Title: Bos taurus CIDEA (CIDEA protein)

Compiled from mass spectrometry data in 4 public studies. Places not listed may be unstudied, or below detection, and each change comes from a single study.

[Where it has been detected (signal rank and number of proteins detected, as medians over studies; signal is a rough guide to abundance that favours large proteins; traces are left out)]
milk somatic cells | #61 of 1500 (1 study)
sour cream (microbial community with Bos taurus) | #34 of 400 (1 study)
Brie cheese (microbial community with Bos taurus) | #190 of 1400 (1 study)
cottage cheese (microbial community with Bos taurus) | #220 of 700 (1 study)
milk (Bos mutus with Bos taurus) | #170 of 410 (1 study)
milk | #170 of 410 (2 studies, 120 to 210)
kefir (microbial community with Bos taurus) | #180 of 390 (1 study)

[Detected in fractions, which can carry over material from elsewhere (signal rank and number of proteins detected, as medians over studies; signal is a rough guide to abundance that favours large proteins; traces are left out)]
milk, extracellular vesicles | #110 of 500 (1 study)